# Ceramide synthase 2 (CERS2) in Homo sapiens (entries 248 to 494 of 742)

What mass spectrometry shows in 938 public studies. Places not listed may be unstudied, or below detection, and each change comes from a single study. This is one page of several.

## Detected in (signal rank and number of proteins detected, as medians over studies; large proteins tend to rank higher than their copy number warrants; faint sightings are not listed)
  HUVEC-CS cells	no. 2100 of 5900 (1 study)
  pancreatic cancer cell lines	no. 1600 of 3500 (1 study)
  THP-1 cells (Homo sapiens with Semliki Forest virus)	no. 1900 of 4900 (1 study)
  BPH1 cells	no. 1100 of 1600 (1 study)
  PSN1 cells	no. 2600 of 8900 (1 study)
  HMEC-1 cells	no. 1600 of 3300 (1 study)
  MEG-01 cells	no. 2400 of 7300 (2 studies, 2100 to 2700)
  pericytes (Homo sapiens with Human immunodeficiency virus 1 with Severe acute respiratory syndrome coronavirus 2)	no. 2300 of 6500 (1 study)
  T-ALL cells	no. 1900 of 4800 (2 studies, 1100 to 2800)
  EBC-1 cells	no. 2400 of 7100 (1 study)
  A549 cells (Homo sapiens with Influenza A virus)	no. 2400 of 7100 (4 studies, 1400 to 2600)
  LGG275 astrocytoma cells	no. 2100 of 5300 (1 study)
  embryonic stem cells	no. 2400 of 7100 (6 studies, 1100 to 4900)
  NUGC cells	no. 1300 of 2200 (1 study)
  GAMG cells	no. 2400 of 7000 (2 studies, 2300 to 2400)
  Mono-Mac-6 cells	no. 2200 of 6000 (1 study)
  MM6 cells	no. 2200 of 5900 (1 study)
  HepAD38 cells	no. 1900 of 4400 (1 study)
  MOLM-13 cells	no. 2200 of 5800 (3 studies, 1300 to 2400)
  U251 cells	no. 2100 of 5400 (3 studies, 1400 to 2300)
  triple-negative breast cancer cells	no. 1400 of 2300 (1 study)
  DKFZ-BT40 cells	no. 2200 of 5600 (1 study)
  A673 cells	no. 2200 of 5900 (2 studies, 1900 to 2600)
  cytotrophoblast progenitor cells	no. 1600 of 2900 (1 study)
  T cells	no. 1900 of 4400 (5 studies, 1700 to 2700)
  MelJuSo cells	no. 2000 of 5000 (2 studies, 970 to 3100)
  451Lu cells	no. 1800 of 4000 (1 study)
  iPS cells	no. 2400 of 7100 (2 studies, 1900 to 3000)
  HAP1 cells	no. 2500 of 7100 (9 studies, middle half 2000 to 3100)
  NCI-H1568 cells	no. 2500 of 7200 (1 study)
  SK-N-BE(2) cells (Homo sapiens with Human alphaherpesvirus 3)	no. 2200 of 5600 (1 study)
  pericytes (Homo sapiens with Severe acute respiratory syndrome coronavirus 2)	no. 2300 of 6500 (1 study)
  bronchial epithelial cells (Homo sapiens with Severe acute respiratory syndrome-related coronavirus)	no. 2100 of 5400 (1 study)
  NLF cells	no. 1700 of 3600 (1 study)
  CD4+ CAR-T cells	no. 2100 of 5100 (1 study)
  OCI-AML5 cells	no. 2200 of 5900 (1 study)
  Mast97 cells	no. 2700 of 8700 (1 study)
  monocytes (Homo sapiens with Zika virus)	no. 1600 of 2800 (1 study)
  SK-N-BE(2)-C cells	no. 2000 of 4700 (1 study)
  HPAF-II cells	no. 1800 of 3800 (2 studies, 1300 to 2300)
  SKM-1 cells	no. 2300 of 6000 (1 study)
  keratinocytes	no. 1900 of 4100 (6 studies, 1300 to 2600)
  LS180 cells	no. 3100 of 11000 (1 study)
  Jurkat cells	no. 2400 of 6500 (11 studies, middle half 1600 to 2900)
  CFPAC-1 cells	no. 1400 of 2300 (1 study)
  NCI-H292 cells	no. 1300 of 2000 (1 study)
  NCI-H838 cells	no. 1700 of 3100 (1 study)
  LX-2 cells	no. 2600 of 7300 (2 studies, 1800 to 3300)
  H4 cells	no. 2100 of 5100 (1 study)
  metastatic tumor	no. 1400 of 2100 (1 study)
  SK-N-BE(2) cells	no. 2400 of 6600 (2 studies, 2200 to 2600)
  cardiac organoids	no. 1800 of 3700 (1 study)
  anterior lens capsule	no. 2200 of 5500 (1 study)
  placenta barrier model	no. 2500 of 7000 (1 study)
  pancreatic islets	no. 2300 of 5800 (2 studies, 1800 to 2800)
  MV4-11 cells	no. 2400 of 6300 (6 studies, 1600 to 3000)
  U937 cells	no. 2100 of 4900 (3 studies, 2000 to 2200)
  ML-2 cells	no. 2300 of 5800 (1 study)
  NB4 cells	no. 2300 of 6000 (1 study)
  craniopharyngioma	no. 1800 of 3600 (1 study)
  dermal lymphatic endothelial cells	no. 2100 of 4600 (1 study)
  KG-1a cells	no. 2400 of 6000 (1 study)
  induced regulatory T cells	no. 1800 of 3500 (1 study)
  Ramos cells	no. 2300 of 5400 (4 studies, 1700 to 3500)
  UPMM3 cells	no. 1700 of 3200 (1 study)
  Capan-2 cells	no. 1900 of 3700 (2 studies, 1400 to 2400)
  CHLA-266 cells	no. 1600 of 2700 (1 study)
  umbilical vein endothelial cells	no. 2300 of 5600 (4 studies, 1500 to 2800)
  A2780 cells	no. 2500 of 6300 (2 studies, 2400 to 2600)
  T24 cells	no. 2400 of 5700 (3 studies, 1100 to 4000)
  pancreas	no. 2500 of 6300 (2 studies, 2100 to 2800)
  bronchial epithelial cells (Homo sapiens with Severe acute respiratory syndrome coronavirus 2)	no. 2300 of 5400 (1 study)
  MDA-MB-468 cells	no. 2900 of 8800 (2 studies, 2000 to 3900)
  MD55A3 cells	no. 2800 of 7700 (1 study)
  mesenchymal stem cells	no. 2300 of 5100 (4 studies, 1200 to 4000)
  cancer-associated fibroblasts	no. 2600 of 6700 (2 studies, 990 to 4200)
  SEM cells	no. 2900 of 8100 (1 study)
  A549-ACE2 cells	no. 2400 of 5700 (3 studies, 790 to 2800)
  AsPC-1 cells	no. 2000 of 4000 (3 studies, 1700 to 3400)
  MO3.13 cells	no. 1800 of 3200 (1 study)
  synovial fibroblasts	no. 2500 of 6000 (1 study)
  Burkitt lymphoma tumor	no. 2200 of 4900 (1 study)
  UPMM2 cells	no. 1800 of 3000 (1 study)
  pancreatic β-like cell spheroids	no. 1600 of 2400 (1 study)
  2-cell embryo	no. 2500 of 6100 (1 study)
  iPSC-derived astrocytes (Homo sapiens with JC polyomavirus)	no. 2800 of 7600 (1 study)
  peripheral blood leukemia cells	no. 2400 of 5600 (3 studies, 2300 to 3000)
  HD-MB03 cells	no. 2100 of 4300 (2 studies, 2100 to 2200)
  CD8+ T cell clones	no. 1700 of 2800 (1 study)
  A549-ACE2 cells (Homo sapiens with Severe acute respiratory syndrome coronavirus 2)	no. 2400 of 5700 (3 studies, 830 to 2800)
  patient-derived glioblastoma cells	no. 2100 of 4100 (1 study)
  RKO cells	no. 2400 of 5200 (5 studies, 1800 to 3400)
  lung tumor	no. 2700 of 6600 (3 studies, 1700 to 2800)
  fibroblasts	no. 2200 of 4700 (5 studies, 1100 to 4100)
  H4 neuroglioma cells	no. 1900 of 3500 (1 study)
  pluripotent stem cells	no. 2500 of 5600 (1 study)
  Ishikawa cells	no. 2400 of 5400 (2 studies, 1500 to 3400)
  pancreatic tumor epithelium	no. 1900 of 3200 (1 study)
  colon organoids	no. 2400 of 5400 (2 studies, 1900 to 2900)
  cardiac fibroblasts	no. 2100 of 3900 (1 study)
  SK-MEL-28 cells	no. 3400 of 11000 (1 study)
  neuroblastoma cells	no. 2000 of 3800 (1 study)
  THP-1 macrophages (Homo sapiens with Vaccinia virus)	no. 2800 of 7200 (1 study)
  bone marrow mesenchymal stromal cells	no. 2300 of 4800 (2 studies, 1700 to 2900)
  A1847 cells	no. 2200 of 4400 (1 study)
  1BR3-hTERT cells	no. 2900 of 7400 (1 study)
  iPSC-derived cardiomyocyte differentiation culture	no. 2200 of 4400 (1 study)
  NCI-H929 cells	no. 3100 of 8500 (1 study)
  kidney	no. 2100 of 3900 (3 studies, 2100 to 2500)
  RH36 cells	no. 2200 of 4300 (1 study)
  SK-MEL-239 cells	no. 2300 of 4700 (1 study)
  SIG-M5 cells	no. 2600 of 5800 (1 study)
  PEO1 cells	no. 2700 of 6300 (1 study)
  brain microvascular endothelial cells	no. 2300 of 4500 (4 studies, 1600 to 2700)
  iPSC-derived myoblasts	no. 2600 of 5700 (1 study)
  KCNR cells	no. 3200 of 8700 (1 study)
  SK-BR-3 cells	no. 2300 of 4400 (2 studies, 930 to 3600)
  leukemic stem/progenitor cells	no. 3000 of 7800 (1 study)
  ovarian carcinoma	no. 2300 of 4400 (1 study)
  Merkel cell carcinoma xenograft tumor (Homo sapiens with Mus musculus)	no. 3500 of 11000 (1 study)
  CD34+ hematopoietic stem/progenitor cells	no. 2900 of 7000 (1 study)
  heart	no. 2200 of 4200 (1 study)
  EOL-1 cells	no. 2600 of 5900 (1 study)
  bronchial epithelial cells	no. 2500 of 5500 (1 study)
  SNU-C5 cells (Homo sapiens with Escherichia coli)	no. 3300 of 9100 (1 study)
  thoracic aorta	no. 2900 of 6800 (1 study)
  skin tumor	no. 2800 of 6500 (1 study)
  MKL-1 cells (Homo sapiens with Merkel cell polyomavirus)	no. 2200 of 3900 (1 study)
  RS4;11 cells	no. 2700 of 5800 (1 study)
  iPSC-derived macrophages	no. 2300 of 4500 (4 studies, 1700 to 2800)
  NCI-H660 cells	no. 3400 of 9500 (1 study)
  OVCAR-8 cells	no. 2700 of 6000 (1 study)
  KYSE-270 cells	no. 3200 of 8300 (1 study)
  ECRF24 cells	no. 2000 of 3300 (1 study)
  Patu-T cells	no. 1900 of 2800 (1 study)
  OCI-AML2 cells	no. 2600 of 5200 (2 studies, 2400 to 2800)
  high-grade glioma	no. 2400 of 4600 (1 study)
  BT-549 cells	no. 2600 of 5200 (2 studies, 1800 to 3400)
  cerebral cortex	no. 2700 of 5500 (3 studies, 2400 to 2900)
  SNU-387 cells	no. 2900 of 6300 (2 studies, 2500 to 3200)
  SNU-C5 cells	no. 3200 of 8000 (1 study)
  lymphoma cell lines	no. 3500 of 9100 (1 study)
  MAST109 cells	no. 3400 of 8700 (1 study)
  valve interstitial cells	no. 3200 of 7600 (1 study)
  lentoid bodies	no. 3400 of 8700 (1 study)
  HCC1937 cells	no. 2300 of 4100 (1 study)
  colorectal tumor	no. 3000 of 7000 (2 studies, 2100 to 4000)
  A-498 cells	no. 2700 of 5300 (2 studies, 2200 to 3200)
  H441 cells	no. 3200 of 7700 (2 studies, 2600 to 3800)
  brainstem organoids	no. 2000 of 3000 (1 study)
  HPNE cells	no. 2600 of 4900 (1 study)
  N/TERT keratinocytes	no. 2500 of 4700 (1 study)
  WaGa cells (Homo sapiens with Merkel cell polyomavirus)	no. 2400 of 4200 (1 study)
  liver metastasis	no. 3100 of 7000 (1 study)
  HBEC3-KT cells	no. 2500 of 4600 (1 study)
  lung	no. 3200 of 7300 (4 studies, 1700 to 3700)
  brainstem	no. 2300 of 4000 (1 study)
  induced pluripotent stem cells	no. 3300 of 7700 (14 studies, middle half 2400 to 4300)
  peripheral blood mononuclear cells	no. 2900 of 6300 (3 studies, 2300 to 3400)
  midbrain organoids	no. 2900 of 6300 (1 study)
  intermediate monocytes	no. 2400 of 4100 (1 study)
  Caki-1 cells	no. 2200 of 3400 (1 study)
  colorectal adenoma	no. 2700 of 5200 (2 studies)
  ovarian tumor	no. 3200 of 7300 (3 studies, 2800 to 3800)
  SW620 cells	no. 3200 of 7200 (2 studies, 1900 to 4500)
  HFFF-TERT fibroblasts (Homo sapiens with Vaccinia virus)	no. 3200 of 7200 (1 study)
  HFFF-TERT fibroblasts	no. 3200 of 7000 (1 study)
  placental villi	no. 2200 of 3200 (1 study)
  embryoid bodies	no. 3700 of 9500 (1 study)
  HMy2.C1R cells	no. 3400 of 7700 (1 study)
  Caki-2 cells	no. 2200 of 3300 (1 study)
  KM12 cells	no. 3200 of 6700 (1 study)
  kidney cortex	no. 2600 of 4600 (2 studies, 2100 to 3200)
  SiHa cells (Homo sapiens with Human papillomavirus type 16)	no. 2400 of 3900 (1 study)
  CD34+ bone marrow cells	no. 2500 of 4100 (1 study)
  OECM-1 cells	no. 3200 of 6700 (1 study)
  placental villi (Homo sapiens with Zika virus)	no. 2200 of 3200 (1 study)
  SD-1 cells	no. 3000 of 5700 (1 study)
  HCT-15 cells	no. 3000 of 5900 (2 studies, 1600 to 4400)
  2102Ep cells	no. 2200 of 3200 (1 study)
  IGROV1 cells	no. 2800 of 5200 (1 study)
  AC16 cells (Homo sapiens with Severe acute respiratory syndrome coronavirus 2)	no. 2600 of 4400 (1 study)
  adrenal gland	no. 3300 of 6900 (2 studies, 1300 to 5300)
  SK-N-SH cells (Homo sapiens with Severe acute respiratory syndrome coronavirus 2)	no. 2700 of 4600 (1 study)
  peripheral blood AML blasts	no. 2900 of 5500 (1 study)
  trophectoderm-like cells	no. 3700 of 8600 (1 study)
  iPSC-derived midbrain dopaminergic neurons	no. 3300 of 6800 (2 studies, 3000 to 3500)
  OVSAHO cells	no. 2800 of 5000 (1 study)
  iPSC-derived cardiomyocytes	no. 3200 of 6400 (4 studies, 1400 to 4300)
  ARPE-19 cells	no. 3200 of 6600 (2 studies, 3100 to 3400)
  exocrine pancreas parenchyma	no. 3100 of 5900 (1 study)
  sperm	no. 2900 of 5000 (3 studies, 2800 to 3200)
  BT40 cells	no. 2700 of 4600 (1 study)
  RPTEC/TERT1 cells	no. 2500 of 4000 (1 study)
  aortic smooth muscle cells	no. 2900 of 5300 (1 study)
  neutrophils	no. 2900 of 5000 (1 study)
  NT2-D1 cells	no. 2800 of 4800 (1 study)
  mobilized peripheral blood CD34+ cells	no. 3700 of 8300 (1 study)
  KM12L4a cells	no. 3100 of 5600 (1 study)
  renal proximal tubular epithelial cells (Homo sapiens with BK polyomavirus)	no. 3500 of 7500 (1 study)
  HFFF2 cells	no. 3300 of 6700 (1 study)
  MRC-5 cells	no. 2800 of 4700 (2 studies, 1900 to 3700)
  transplanted colon organoids	no. 3400 of 6700 (1 study)
  cortical organoids	no. 2900 of 4800 (1 study)
  stem cell-derived islets	no. 2800 of 4700 (1 study)
  blood neutrophils	no. 2700 of 4200 (2 studies, 2400 to 2900)
  stem cell-derived cerebral organoids	no. 3100 of 5600 (1 study)
  COR-L24 cells	no. 3800 of 8500 (1 study)
  bone marrow mesenchymal stem cells	no. 3100 of 5500 (2 studies, 2100 to 4100)
  Ewing sarcoma cells	no. 3600 of 7300 (1 study)
  renal proximal tubular epithelial cells	no. 3600 of 7500 (1 study)
  BT-20 cells	no. 3300 of 6000 (2 studies, 2300 to 4200)
  ES-2 cells	no. 2900 of 4800 (1 study)
  fibroblasts (Homo sapiens with Human betaherpesvirus 5)	no. 3500 of 6900 (1 study)
  HEL cells	no. 3100 of 5500 (1 study)
  HEK293 Flp-In cells	no. 3900 of 8400 (1 study)
  pleura	no. 3200 of 5500 (1 study)
  endothelial cells	no. 2800 of 4300 (1 study)
  pancreatic neuroendocrine neoplasm	no. 3600 of 7000 (1 study)
  KURAMOCHI cells	no. 3100 of 5100 (1 study)
  GP2d cells	no. 3400 of 6200 (1 study)
  substantia nigra	no. 3100 of 5000 (2 studies, 2800 to 3300)
  limbal epithelial stem cells	no. 2800 of 4100 (1 study)
  GSC456 glioblastoma stem cells	no. 3600 of 7000 (1 study)
  TIG-3 cells	no. 3500 of 6700 (1 study)
  urinary bladder	no. 2900 of 4600 (1 study)
  neural progenitor cells	no. 3800 of 7500 (2 studies, 2900 to 4600)
  SW1463 cells	no. 4100 of 8600 (1 study)
  melanoma	no. 3800 of 7400 (2 studies, 3000 to 4700)
  U1 cells (Homo sapiens with Human immunodeficiency virus 1)	no. 3600 of 6400 (1 study)
  CaOV3 cells	no. 3200 of 5000 (1 study)
  urothelial cells (Homo sapiens with BK polyomavirus)	no. 3900 of 7500 (1 study)
  colon cancer cells	no. 3500 of 6100 (1 study)
  KBM-7 cells	no. 3900 of 7500 (1 study)
  colon	no. 3000 of 4400 (3 studies, 2900 to 3900)
  coronary artery endothelial cells	no. 3100 of 4800 (1 study)
  oral squamous cell carcinoma	no. 3100 of 4600 (1 study)
  interventricular septum	no. 3400 of 5400 (1 study)
  iPSC-derived cardioids	no. 3100 of 4600 (1 study)
  RC-K8 cells	no. 4100 of 7800 (1 study)
  kidney tubular epithelial cells	no. 4400 of 9200 (1 study)
  head and neck squamous cell carcinoma tumor	no. 4500 of 9200 (1 study)
  JJN-3 cells	no. 4300 of 8400 (1 study)
  cancer cell lines	no. 3900 of 6900 (2 studies, 3700 to 4100)
  cerebral organoids	no. 4000 of 7200 (4 studies, 3400 to 5400)
  urothelial cells	no. 4100 of 7500 (1 study)
  mesangial cells	no. 3900 of 6800 (1 study)